**Proteins co-purifying with Strep-HA-tagged SLC4A2 (AE2) from human HEK293 cells**

SLC4A2, also called anion exchanger 2 (AE2), is a plasma membrane chloride/bicarbonate exchanger that helps regulate intracellular pH and cell volume. A Strep-HA-tagged version was expressed from a doxycycline-inducible construct in human HEK293 cells and pulled down on StrepTactin beads. The co-purifying proteins were compared with pull-downs of a GFP control bait processed the same way. The experiment belongs to a survey of interaction partners across the human solute carrier superfamily.

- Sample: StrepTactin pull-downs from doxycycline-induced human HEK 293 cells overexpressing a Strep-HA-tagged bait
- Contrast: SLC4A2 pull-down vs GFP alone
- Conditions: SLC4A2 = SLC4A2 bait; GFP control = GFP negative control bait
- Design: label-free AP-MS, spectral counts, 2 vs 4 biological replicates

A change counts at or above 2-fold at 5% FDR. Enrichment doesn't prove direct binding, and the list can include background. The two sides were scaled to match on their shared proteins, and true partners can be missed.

Of 2833 proteins tested, 54 were enriched.

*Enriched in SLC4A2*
ERLIN2: 29×, 2/2 agree.

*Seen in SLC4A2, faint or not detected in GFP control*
SLC4A2: 2/2 replicates; AHCYL2: 2/2 replicates; CLGN: 2/2 replicates; AHCYL1: 2/2 replicates; AMFR: 2/2 replicates; LGALS3: 2/2 replicates; FAM241A: 2/2 replicates; THEM6: 2/2 replicates; TFRC: 2/2 replicates; UBA1: 2/2 replicates; ALDOA: 2/2 replicates; UBR2: 2/2 replicates; TMEM161A: 2/2 replicates; FAM20B: 2/2 replicates; BZW2: 2/2 replicates; PRKAA1: 2/2 replicates; PGAM1: 2/2 replicates; EIF3A: 2/2 replicates.
TMEM43: 2/2 replicates; AUP1: 2/2 replicates; SLC12A2: 2/2 replicates; ATXN10: 2/2 replicates; B4GAT1: 2/2 replicates; SIGMAR1: 2/2 replicates; GNB2: 2/2 replicates; PDIA3: 2/2 replicates; KIAA2013: 2/2 replicates; PLD3: 2/2 replicates; RABL3: 2/2 replicates; EXTL3: 2/2 replicates; CLPTM1L: 2/2 replicates; DIPK2A: 2/2 replicates; RUSF1: 2/2 replicates; SEC63: 2/2 replicates; GOT2: 2/2 replicates; EMC2: 2/2 replicates.
FADS2: 2/2 replicates; EPHA7: 2/2 replicates; EI24: 2/2 replicates; ATP2C1: 2/2 replicates; XPO5: 2/2 replicates; BAG5: 2/2 replicates; PFN1: 2/2 replicates; TM9SF1: 2/2 replicates; MLEC: 2/2 replicates; TUBB3: 2/2 replicates; TMEM109: 2/2 replicates; OMA1: 2/2 replicates; RHBDD1: 2/2 replicates; RANBP1: 2/2 replicates; DGKE: 2/2 replicates; CMTM6: 2/2 replicates; TMED10: 2/2 replicates.

ERLIN2 has the largest fold change among proteins also seen in the controls, and the ER-resident chaperone calmegin and the ER-associated degradation ligase AMFR are also recovered, consistent with folding and quality control of an overexpressed multipass membrane protein. AHCYL1 and AHCYL2, IRBIT-family proteins known to regulate SLC4 transporters, are detected only with the bait. Many of these proteins also co-purify with other overexpressed transporters, so they are not necessarily specific to SLC4A2.